== lsd1 Lysine-specific histone demethylase 1, Schizosaccharomyces pombe ==

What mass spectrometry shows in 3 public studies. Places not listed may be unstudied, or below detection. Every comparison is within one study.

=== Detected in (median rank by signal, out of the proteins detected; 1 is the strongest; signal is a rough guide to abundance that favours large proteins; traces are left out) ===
- cultured cells — rank 2200 of 3600 (1 study)

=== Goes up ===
- phosphate-free medium for 8 h vs before starvation, in Schizosaccharomyces pombe whole-cell lysates: 1.4×
- phosphate-free medium for 12 h vs before starvation, in Schizosaccharomyces pombe whole-cell lysates: 1.4×
- phosphate-free medium for 24 h vs before starvation, in Schizosaccharomyces pombe whole-cell lysates: 1.4×

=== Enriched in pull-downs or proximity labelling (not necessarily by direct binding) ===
- GFP-CENP-A (Cnp1) pull-down vs untagged control, in anti-GFP pull-downs of MNase-solubilized chromatin from fission yeast cells: 190× (n=4)